**ELN – Elastin, Sus scrofa**

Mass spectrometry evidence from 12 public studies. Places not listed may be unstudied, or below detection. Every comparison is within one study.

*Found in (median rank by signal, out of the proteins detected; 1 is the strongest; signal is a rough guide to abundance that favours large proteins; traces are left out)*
- artery; no. 350 of 2100 (1 study)
- vocal fold; no. 330 of 1600 (1 study)
- small intestine submucosa; no. 900 of 1300 (1 study)
- lung; no. 1700 of 4200 (2 studies, 1500 to 2000)
- longissimus dorsi muscle; no. 2100 of 5100 (1 study)
- lung lower lobe; no. 2100 of 3200 (1 study)
- lung; no. 2600 of 4600 (1 study)
- pancreas; no. 3200 of 6000 (1 study)

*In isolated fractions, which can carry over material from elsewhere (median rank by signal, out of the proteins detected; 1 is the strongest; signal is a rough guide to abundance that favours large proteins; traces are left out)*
- breast, decellularized extracellular matrix; no. 8 of 1300 (1 study)
- adrenal cortex, extracellular matrix; no. 7 of 66 (1 study)
- esophagus, decellularized extracellular matrix; no. 9 of 93 (1 study)
- artery, decellularized extracellular matrix; no. 51 of 2400 (1 study)
- heart, extracellular matrix; no. 48 of 530 (1 study)
- small intestine, decellularized extracellular matrix; no. 55 of 320 (1 study)
- stomach, decellularized extracellular matrix; no. 80 of 310 (1 study)

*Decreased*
- backfat of Ningxiang barrow pigs; 240 days vs 60 days of age: 1.4x (n=3)